== Rfesd (Rieske domain-containing protein), Mus musculus [Q8K2P6] ==

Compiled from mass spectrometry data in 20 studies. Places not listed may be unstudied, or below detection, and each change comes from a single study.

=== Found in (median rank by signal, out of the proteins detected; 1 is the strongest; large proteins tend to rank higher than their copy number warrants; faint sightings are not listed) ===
- reticulocytes; rank 990 of 2000 (1 study)
- liver; rank 4400 of 11000 (1 study)
- lung; rank 4500 of 9400 (2 studies, 2600 to 6500)
- cerebral cortex; rank 3900 of 6800 (1 study)
- blood progenitor cells; rank 4500 of 8300 (1 study)
- kidney; rank 5200 of 9400 (2 studies, 4400 to 5900)
- pancreatic islets; rank 4900 of 8500 (2 studies, 4800 to 5000)
- brain; rank 5700 of 10000 (2 studies, 5300 to 6100)
- striatum; rank 5200 of 8300 (2 studies)
- spleen; rank 5300 of 8100 (5 studies, 2000 to 5800)

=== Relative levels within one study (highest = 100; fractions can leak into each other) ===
- liver 100, kidney 51, brain 49

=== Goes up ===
- sciatic nerve of C57BL/6J mice | 14-week-old vs 4-week-old females | 1.7x (n=3)

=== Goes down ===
- lung of adult C57BL/6J mice | bleomycin (21 days) vs PBS, in wild type | 1.3x (n=3)
- cultured primary mouse mast cells | IgE and IL-4 vs untreated | 1.8x (n=4)
- cultured primary mouse mast cells | IgE and IL-33 vs untreated | 2x (n=4)
- oocyte-like cells (mini-oocytes) induced in culture from mouse embryonic stem cells vs fully grown oocytes collected from ovaries of mice | 4F mini-oocytes (day 21) vs in vivo fully grown oocytes | quantified only in In vivo oocytes (n=3)
- spleen of C57BL/6J mice | 4 weeks vs 1 week of age | 1.8x (n=10)

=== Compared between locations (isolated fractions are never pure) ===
- Mus musculus | liver vs brain | 2x higher (n=2)